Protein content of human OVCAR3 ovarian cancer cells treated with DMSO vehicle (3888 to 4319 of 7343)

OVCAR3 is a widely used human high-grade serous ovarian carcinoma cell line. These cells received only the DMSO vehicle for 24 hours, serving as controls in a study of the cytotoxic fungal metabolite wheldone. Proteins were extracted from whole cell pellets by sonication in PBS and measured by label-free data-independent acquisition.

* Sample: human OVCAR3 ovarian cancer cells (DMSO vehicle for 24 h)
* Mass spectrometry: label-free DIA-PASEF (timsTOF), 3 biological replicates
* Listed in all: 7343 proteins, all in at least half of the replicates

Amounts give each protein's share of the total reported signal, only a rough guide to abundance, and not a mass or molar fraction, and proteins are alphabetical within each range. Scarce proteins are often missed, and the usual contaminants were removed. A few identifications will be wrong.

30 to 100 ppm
gene	protein_name
ABCG2	Broad substrate specificity ATP-binding cassette transporter ABCG2
ABLIM1	Actin-binding LIM protein 1
ACY1	Aminoacylase-1
ADPRS	ADP-ribosylhydrolase ARH3
AFF4	AF4/FMR2 family member 4
AGTRAP	Type-1 angiotensin II receptor-associated protein
AMPD2	AMP deaminase 2
ANAPC1	Anaphase-promoting complex subunit 1
ANK3	Ankyrin-3
ARFGEF1	Brefeldin A-inhibited guanine nucleotide-exchange protein 1
ARFGEF2	Brefeldin A-inhibited guanine nucleotide-exchange protein 2
ASMTL	Probable bifunctional dTTP/UTP pyrophosphatase/methyltransferase protein
BAG5	BAG family molecular chaperone regulator 5
CCDC9	Coiled-coil domain-containing protein 9
CCNL1	Cyclin-L1
CCNL2	Cyclin-L2
CDC42BPA	Serine/threonine-protein kinase MRCK alpha
CDK4	Cyclin-dependent kinase 4
CENPB	Major centromere autoantigen B
CENPV	Centromere protein V
CHD2	Chromodomain-helicase-DNA-binding protein 2
CHMP4B	Charged multivesicular body protein 4b
CHRAC1	Chromatin accessibility complex protein 1
CHST12	Carbohydrate sulfotransferase 12
CIT	Citron Rho-interacting kinase
CLASP2	CLIP-associating protein 2
CLIC4	Chloride intracellular channel protein 4
COA7	Cytochrome c oxidase assembly factor 7
COG7	Conserved oligomeric Golgi complex subunit 7
COPG2	Coatomer subunit gamma-2
COPS8	COP9 signalosome complex subunit 8
CPS1	Carbamoyl-phosphate synthase [ammonia], mitochondrial
CYP4V2	Cytochrome P450 4V2
CYRIB	CYFIP-related Rac1 interactor B
DENND10	DENN domain-containing protein 10
DERA	Deoxyribose-phosphate aldolase
DHX57	Putative ATP-dependent RNA helicase DHX57
DMAC2	Distal membrane-arm assembly complex protein 2
DNAH6	Dynein axonemal heavy chain 6
DTNA	Dystrobrevin alpha
EDEM3	ER degradation-enhancing alpha-mannosidase-like protein 3
EIF2B1	Translation initiation factor eIF2B subunit alpha
EIF2B5	Translation initiation factor eIF2B subunit epsilon
ENTPD6	Ectonucleoside triphosphate diphosphohydrolase 6
EP300	Histone acetyltransferase p300
ERCC6L	DNA excision repair protein ERCC-6-like
EXOC4	Exocyst complex component 4
EYA4	Protein phosphatase EYA4
FAM241B	Protein FAM241B
FARP1	FERM, ARHGEF and pleckstrin domain-containing protein 1
FBXO3	F-box only protein 3
FDX1	Adrenodoxin, mitochondrial
GALNT14	Polypeptide N-acetylgalactosaminyltransferase 14
GHDC	GH3 domain-containing protein
GID8	Glucose-induced degradation protein 8 homolog
GMFB	Glia maturation factor beta
GPC1	Glypican-1
GPC4	Glypican-4
GRK2	Beta-adrenergic receptor kinase 1
GRWD1	Glutamate-rich WD repeat-containing protein 1
GTF2H1	General transcription factor IIH subunit 1
HDGFL3	Hepatoma-derived growth factor-related protein 3
HERC6	Probable E3 ubiquitin-protein ligase HERC6
HMOX1	Heme oxygenase 1
HSPG2	Basement membrane-specific heparan sulfate proteoglycan core protein
HTRA2	Serine protease HTRA2, mitochondrial
INA	Alpha-internexin
INTS8	Integrator complex subunit 8
ITM2B	Integral membrane protein 2B
JAK1	Tyrosine-protein kinase JAK1
KAT6B	Histone acetyltransferase KAT6B
KIF21A	Kinesin-like protein KIF21A
LAMB1	Laminin subunit beta-1
LAMTOR2	Ragulator complex protein LAMTOR2
LIPA	Lysosomal acid lipase/cholesteryl ester hydrolase
LMF1	Lipase maturation factor 1
LMTK2	Serine/threonine-protein kinase LMTK2
LSM14B	Protein LSM14 homolog B
LYN	Tyrosine-protein kinase Lyn
MANEA	Glycoprotein endo-alpha-1,2-mannosidase
MBLAC2	Acyl-coenzyme A thioesterase MBLAC2
MED24	Mediator of RNA polymerase II transcription subunit 24
MEN1	Menin
METTL1	tRNA (guanine-N(7)-)-methyltransferase
MINPP1	Multiple inositol polyphosphate phosphatase 1
MLYCD	Malonyl-CoA decarboxylase, mitochondrial
MORC2	ATPase MORC2
MORF4L1	Mortality factor 4-like protein 1
MPDZ	Multiple PDZ domain protein
MTHFSD	Methenyltetrahydrofolate synthase domain-containing protein
NACC1	Nucleus accumbens-associated protein 1
NDUFB11	NADH dehydrogenase [ubiquinone] 1 beta subcomplex subunit 11, mitochondrial
NELFE	Negative elongation factor E
NOTCH2	Neurogenic locus notch homolog protein 2
NRF1	Nuclear respiratory factor 1
NSD3	Histone-lysine N-methyltransferase NSD3
NUDT12	NAD-capped RNA hydrolase NUDT12
PEBP1	Phosphatidylethanolamine-binding protein 1
PFDN1	Prefoldin subunit 1
PGLS	6-phosphogluconolactonase
PKN2	Serine/threonine-protein kinase N2
PLSCR1	Phospholipid scramblase 1
POLB	DNA polymerase beta
POLE	DNA polymerase epsilon catalytic subunit A
POLR3A	DNA-directed RNA polymerase III subunit RPC1
POLR3C	DNA-directed RNA polymerase III subunit RPC3
POTEJ	POTE ankyrin domain family member J
PPP1R18	Phostensin
PPP2R5E	Serine/threonine-protein phosphatase 2A 56 kDa regulatory subunit epsilon isoform
PPP3CA	Protein phosphatase 3 catalytic subunit alpha
PRDM2	PR domain zinc finger protein 2
PRPS1	Ribose-phosphate pyrophosphokinase 1
PSEN1	Presenilin-1
PSMD5	26S proteasome non-ATPase regulatory subunit 5
PUSL1	tRNA pseudouridine synthase-like 1
QPCTL	Glutaminyl-peptide cyclotransferase-like protein
QSER1	Glutamine and serine-rich protein 1
RBM4B	RNA-binding protein 4B
ROMO1	Reactive oxygen species modulator 1
RRM2	Ribonucleoside-diphosphate reductase subunit M2
RTCA	RNA 3'-terminal phosphate cyclase
RUFY2	RUN and FYVE domain-containing protein 2
SCO1	Protein SCO1 homolog, mitochondrial
SELENOF	Selenoprotein F
SELENOT	Thioredoxin reductase-like selenoprotein T
SEPTIN10	Septin-10
SETD1A	Histone-lysine N-methyltransferase SETD1A
SETD2	Histone-lysine N-methyltransferase SETD2
SFT2D2	Vesicle transport protein SFT2B
SFXN5	Sideroflexin-5
SHC1	SHC-transforming protein 1
SHCBP1	SHC SH2 domain-binding protein 1
SIK2	Serine/threonine-protein kinase SIK2
SLC25A32	Solute carrier family 25 member 32
SLC27A2	Long-chain fatty acid transport protein 2
SLC35E1	Solute carrier family 35 member E1
SLC4A2	Anion exchange protein 2
SLC5A6	Sodium-dependent multivitamin transporter
SMC6	Structural maintenance of chromosomes protein 6
SNX5	Sorting nexin-5
SPIN1	Spindlin-1
STBD1	Starch-binding domain-containing protein 1
STEAP4	Metalloreductase STEAP4
SUZ12	Polycomb protein SUZ12
TAF10	Transcription initiation factor TFIID subunit 10
TAOK1	Serine/threonine-protein kinase TAO1
TCF20	Transcription factor 20
TGFBR1	TGF-beta receptor type-1
TLK2	Serine/threonine-protein kinase tousled-like 2
TMC4	Voltage-gated chloride channel TMC4
TMEM192	Transmembrane protein 192
TOMM7	Mitochondrial import receptor subunit TOM7 homolog
TRAF4	TNF receptor-associated factor 4
TRAFD1	TRAF-type zinc finger domain-containing protein 1
TRAPPC1	Trafficking protein particle complex subunit 1
TRIP4	Activating signal cointegrator 1
TSPAN14	Tetraspanin-14
TUBA1A	Tubulin alpha-1A chain
TUBGCP2	Gamma-tubulin complex component 2
USP28	Ubiquitin carboxyl-terminal hydrolase 28
WAC	WW domain-containing adapter protein with coiled-coil
WDR6	tRNA (34-2'-O)-methyltransferase regulator WDR6
WT1	Wilms tumor protein
ZFC3H1	Zinc finger C3H1 domain-containing protein
ZFP91	E3 ubiquitin-protein ligase ZFP91
ZFYVE27	Protrudin
ZNF185	Zinc finger protein 185
ZNF770	Zinc finger protein 770
ZNRD2	Protein ZNRD2

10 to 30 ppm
gene	protein_name
AFG2A	ATPase family gene 2 protein homolog A
AGFG1	Arf-GAP domain and FG repeat-containing protein 1
AGPAT4	1-acyl-sn-glycerol-3-phosphate acyltransferase delta
AKAP8	A-kinase anchor protein 8
AKAP9	A-kinase anchor protein 9
ANAPC2	Anaphase-promoting complex subunit 2
ANKLE2	Ankyrin repeat and LEM domain-containing protein 2
ANKRD28	Serine/threonine-protein phosphatase 6 regulatory ankyrin repeat subunit A
AP1S3	AP-1 complex subunit sigma-3
ARB2A	Cotranscriptional regulator ARB2A
ARL13B	ADP-ribosylation factor-like protein 13B
ATG3	Ubiquitin-like-conjugating enzyme ATG3
ATP6V1C1	V-type proton ATPase subunit C 1
ATRN	Attractin
B4GALT5	Beta-1,4-galactosyltransferase 5
BCL7B	B-cell CLL/lymphoma 7 protein family member B
BNIP1	Vesicle transport protein SEC20
BNIP2	BCL2/adenovirus E1B 19 kDa protein-interacting protein 2
BRCA2	Breast cancer type 2 susceptibility protein
BRD9	Bromodomain-containing protein 9
BTAF1	TATA-binding protein-associated factor 172
C1D	Nuclear nucleic acid-binding protein C1D
C6orf89	Bombesin receptor-activated protein C6orf89
CACNA2D2	Voltage-dependent calcium channel subunit alpha-2/delta-2
CCDC93	Coiled-coil domain-containing protein 93
CCNA2	Cyclin-A2
CCNT2	Cyclin-T2
CD44	CD44 antigen
CDC16	Cell division cycle protein 16 homolog
CDC27	Cell division cycle protein 27 homolog
CDH3	Cadherin-3
CDK2	Cyclin-dependent kinase 2
CDK7	Cyclin-dependent kinase 7
CEBPG	CCAAT/enhancer-binding protein gamma
CEMIP2	Cell surface hyaluronidase CEMIP2
CENPH	Centromere protein H
CENPT	Centromere protein T
CIP2A	Protein CIP2A
CLASP1	CLIP-associating protein 1
CLIC5	Chloride intracellular channel protein 5
CNPY3	Protein canopy homolog 3
COG5	Conserved oligomeric Golgi complex subunit 5
COQ7	NADPH-dependent 3-demethoxyubiquinone 3-hydroxylase, mitochondrial
COX19	Cytochrome c oxidase assembly protein COX19
CRYAB	Alpha-crystallin B chain
D2HGDH	D-2-hydroxyglutarate dehydrogenase, mitochondrial
DDX55	ATP-dependent RNA helicase DDX55
DFFA	DNA fragmentation factor subunit alpha
DGCR8	Microprocessor complex subunit DGCR8
DHRS11	Dehydrogenase/reductase SDR family member 11
DHX33	ATP-dependent RNA helicase DHX33
DNAJC17	DnaJ homolog subfamily C member 17
DOCK10	Dedicator of cytokinesis protein 10
DPP7	Dipeptidyl peptidase 2
DYRK1A	Dual specificity tyrosine-phosphorylation-regulated kinase 1A
ECD	Protein ecdysoneless homolog
ECT2	Protein ECT2
EIPR1	EARP and GARP complex-interacting protein 1
EPM2AIP1	EPM2A-interacting protein 1
EPN2	Epsin-2
ERCC6	DNA excision repair protein ERCC-6
EXOSC1	Exosome complex component CSL4
F8A1	40-kDa huntingtin-associated protein
FAM111B	Serine protease FAM111B
FAM83D	Protein FAM83D
FAM83H	Protein FAM83H
FEM1B	Protein fem-1 homolog B
FHOD1	FH1/FH2 domain-containing protein 1
FKBP5	Peptidyl-prolyl cis-trans isomerase FKBP5
FNBP1	Formin-binding protein 1
FNIP1	Folliculin-interacting protein 1
FNTA	Protein farnesyltransferase/geranylgeranyltransferase type-1 subunit alpha
GABPA	GA-binding protein alpha chain
GATAD1	GATA zinc finger domain-containing protein 1
GCC2	GRIP and coiled-coil domain-containing protein 2
GEMIN4	Gem-associated protein 4
GIPC1	PDZ domain-containing protein GIPC1
GM2A	Ganglioside GM2 activator
GNAQ	Guanine nucleotide-binding protein G(q) subunit alpha
GNL1	Guanine nucleotide-binding protein-like 1
GNPNAT1	Glucosamine 6-phosphate N-acetyltransferase
GOLPH3L	Golgi phosphoprotein 3-like
GPATCH1	G patch domain-containing protein 1
GPN1	GPN-loop GTPase 1
GPR180	Integral membrane protein GPR180
GRAMD2B	GRAM domain-containing protein 2B
GSE1	Genetic suppressor element 1
GTF2H4	General transcription factor IIH subunit 4
GTPBP8	GTP-binding protein 8
GUK1	Guanylate kinase
HDAC4	Histone deacetylase 4
HLA-A	HLA class I histocompatibility antigen, A alpha chain
HMG20B	SWI/SNF-related matrix-associated actin-dependent regulator of chromatin subfamily E member 1-related
HSPA1L	Heat shock 70 kDa protein 1-like
ITGA5	Integrin alpha-5
IVNS1ABP	Influenza virus NS1A-binding protein
JMJD6	Bifunctional arginine demethylase and lysyl-hydroxylase JMJD6
KBTBD4	Kelch repeat and BTB domain-containing protein 4
KCTD5	BTB/POZ domain-containing protein KCTD5
KDM3B	Lysine-specific demethylase 3B
KIF20B	Kinesin-like protein KIF20B
KIF3B	Kinesin-like protein KIF3B
KIRREL1	Kin of IRRE-like protein 1
KLC4	Kinesin light chain 4
KSR1	Kinase suppressor of Ras 1
L3MBTL3	Lethal(3)malignant brain tumor-like protein 3
LDAH	Lipid droplet-associated hydrolase
LONP2	Lon protease homolog 2, peroxisomal
LRATD2	Protein LRATD2
LRRC40	Leucine-rich repeat-containing protein 40
LY75	Lymphocyte antigen 75
MALSU1	Mitochondrial assembly of ribosomal large subunit protein 1
MAP1A	Microtubule-associated protein 1A
MCRIP1	Mapk-regulated corepressor-interacting protein 1
MED22	Mediator of RNA polymerase II transcription subunit 22
MED8	Mediator of RNA polymerase II transcription subunit 8
MELK	Maternal embryonic leucine zipper kinase
MEMO1	Protein MEMO1
METTL3	N(6)-adenosine-methyltransferase catalytic subunit METTL3
MICAL3	[F-actin]-monooxygenase MICAL3
MICU2	Calcium uptake protein 2, mitochondrial
MIDEAS	Mitotic deacetylase-associated SANT domain protein
MLF2	Myeloid leukemia factor 2
MMTAG2	Multiple myeloma tumor-associated protein 2
MOB4	MOB-like protein phocein
MOCOS	Molybdenum cofactor sulfurase
MRPL51	Large ribosomal subunit protein mL51
MRPL54	Large ribosomal subunit protein mL54
MSL1	Male-specific lethal 1 homolog
MT-ND5	NADH-ubiquinone oxidoreductase chain 5
MTMR1	Phosphatidylinositol-3-phosphate phosphatase MTMR1
MYO1D	Unconventional myosin-Id
MYO1E	Unconventional myosin-Ie
MYPN	Myopalladin
NAF1	H/ACA ribonucleoprotein complex non-core subunit NAF1
NCBP3	Nuclear cap-binding protein subunit 3
NDUFB8	NADH dehydrogenase [ubiquinone] 1 beta subcomplex subunit 8, mitochondrial
NDUFC1	NADH dehydrogenase [ubiquinone] 1 subunit C1, mitochondrial
NECTIN3	Nectin-3
NEDD4	E3 ubiquitin-protein ligase NEDD4
NOL12	Nucleolar protein 12
NR2F1	COUP transcription factor 1
NRBP1	Nuclear receptor-binding protein
NUDCD3	NudC domain-containing protein 3
OCC1	Overexpressed in colon carcinoma 1 protein
OIP5	Protein Mis18-beta
OSBPL11	Oxysterol-binding protein-related protein 11
P3H3	Prolyl 3-hydroxylase 3
PALM2AKAP2	PALM2-AKAP2 fusion protein
PAWR	PRKC apoptosis WT1 regulator protein
PDF	Peptide deformylase, mitochondrial
PEX5	Peroxisomal targeting signal 1 receptor
PFAS	Phosphoribosylformylglycinamidine synthase
PFDN4	Prefoldin subunit 4
PGM2	Phosphopentomutase
PHAX	Phosphorylated adapter RNA export protein
PHF12	PHD finger protein 12
PHF8	Histone lysine demethylase PHF8
PHPT1	14 kDa phosphohistidine phosphatase
PIN1	Peptidyl-prolyl cis-trans isomerase NIMA-interacting 1
PIN4	Peptidyl-prolyl cis-trans isomerase NIMA-interacting 4
PLCB3	1-phosphatidylinositol 4,5-bisphosphate phosphodiesterase beta-3
POLR2L	DNA-directed RNA polymerases I, II, and III subunit RPABC5
POM121	Nuclear envelope pore membrane protein POM 121
POP7	Ribonuclease P protein subunit p20
POTEE	POTE ankyrin domain family member E
PPAT	Amidophosphoribosyltransferase
PPCS	Phosphopantothenate--cysteine ligase
PPP1R9A	Neurabin-1
PPP2R2A	Serine/threonine-protein phosphatase 2A 55 kDa regulatory subunit B alpha isoform
PREP	Prolyl endopeptidase
PRKACB	cAMP-dependent protein kinase catalytic subunit beta
PRKD2	Serine/threonine-protein kinase D2
PTPMT1	Phosphatidylglycerophosphatase and protein-tyrosine phosphatase 1
PTPRK	Receptor-type tyrosine-protein phosphatase kappa
PUS7	Pseudouridylate synthase 7 homolog
RAB24	Ras-related protein Rab-24
RAB3IP	Rab-3A-interacting protein
RAB8B	Ras-related protein Rab-8B
RAC3	Ras-related C3 botulinum toxin substrate 3
RAP1GDS1	Rap1 GTPase-GDP dissociation stimulator 1
RB1CC1	RB1-inducible coiled-coil protein 1
RBM33	RNA-binding protein 33
RBM5	RNA-binding protein 5
RBM7	RNA-binding protein 7
RELA	Transcription factor p65
RERE	Arginine-glutamic acid dipeptide repeats protein
RNASET2	Ribonuclease T2
ROBO1	Roundabout homolog 1
RSBN1L	Lysine-specific demethylase RSBN1L
SALL4	Sal-like protein 4
SBDS	Ribosome maturation protein SBDS
SCARB1	Scavenger receptor class B member 1
SEC24A	Protein transport protein Sec24A
SELENBP1	Methanethiol oxidase
SEPHS1	Selenide, water dikinase 1
SHROOM2	Protein Shroom2
SIAE	Sialate O-acetylesterase
SINHCAF	SIN3-HDAC complex-associated factor
SIX4	Homeobox protein SIX4
SLC12A7	Solute carrier family 12 member 7
SLC25A26	Mitochondrial S-adenosylmethionine carrier protein
SLC26A6	Solute carrier family 26 member 6
SLC38A10	Solute carrier family 38 member 10
SLC38A2	Sodium-coupled neutral amino acid symporter 2
SLC39A6	Zinc transporter ZIP6
SLC44A1	Choline transporter-like protein 1
SLC9A6	Sodium/hydrogen exchanger 6
SMARCA2	SWI/SNF-related matrix-associated actin-dependent regulator of chromatin subfamily A member 2
SMC5	Structural maintenance of chromosomes protein 5
SMPD2	Sphingomyelin phosphodiesterase 2
SOS1	Son of sevenless homolog 1
SP100	Nuclear autoantigen Sp-100
SPDL1	Protein Spindly
SPG7	Mitochondrial inner membrane m-AAA protease component paraplegin
SPNS1	Protein spinster homolog 1
STIM2	Stromal interaction molecule 2
STXBP1	Syntaxin-binding protein 1
SUDS3	Sin3 histone deacetylase corepressor complex component SDS3
SUGT1	Protein SGT1 homolog
TAF5	Transcription initiation factor TFIID subunit 5
TAPT1	Transmembrane anterior posterior transformation protein 1 homolog
TBC1D15	TBC1 domain family member 15
TFE3	Transcription factor E3
THBS1	Thrombospondin-1
TLCD4	TLC domain-containing protein 4
TLE5	TLE family member 5
TMEM19	Transmembrane protein 19
TMEM222	Transmembrane protein 222
TMEM256	Transmembrane protein 256
TMUB1	Transmembrane and ubiquitin-like domain-containing protein 1
TRIM27	Zinc finger protein RFP
TRIT1	tRNA dimethylallyltransferase
TRMT11	tRNA (guanine(10)-N(2))-methyltransferase TRMT11
TRMT1L	tRNA (guanine(27)-N(2))-dimethyltransferase
TYW1	S-adenosyl-L-methionine-dependent tRNA 4-demethylwyosine synthase TYW1
UBE2Q1	Ubiquitin-conjugating enzyme E2 Q1
UBL7	Ubiquitin-like protein 7
UBR1	E3 ubiquitin-protein ligase UBR1
UBR3	E3 ubiquitin-protein ligase UBR3
UBR7	Putative E3 ubiquitin-protein ligase UBR7
UBXN7	UBX domain-containing protein 7
UHRF2	E3 ubiquitin-protein ligase UHRF2
UQCRFS1P1	Putative cytochrome b-c1 complex subunit Rieske-like protein 1
USP24	Ubiquitin carboxyl-terminal hydrolase 24
USP33	Ubiquitin carboxyl-terminal hydrolase 33
USP47	Ubiquitin carboxyl-terminal hydrolase 47
VANGL1	Vang-like protein 1
VLDLR	Very low-density lipoprotein receptor
VPS25	Vacuolar protein-sorting-associated protein 25
VPS41	Vacuolar protein sorting-associated protein 41 homolog
WASHC4	WASH complex subunit 4
WNK1	Serine/threonine-protein kinase WNK1
XPNPEP3	Xaa-Pro aminopeptidase 3
XPOT	Exportin-T
YEATS2	YEATS domain-containing protein 2
ZDHHC17	Palmitoyltransferase ZDHHC17
ZGPAT	Zinc finger CCCH-type with G patch domain-containing protein
ZMAT2	Zinc finger matrin-type protein 2
ZNF516	Zinc finger protein 516
ZNF598	E3 ubiquitin-protein ligase ZNF598
ZNF888	Zinc finger protein 888
ZNHIT6	Box C/D snoRNA protein 1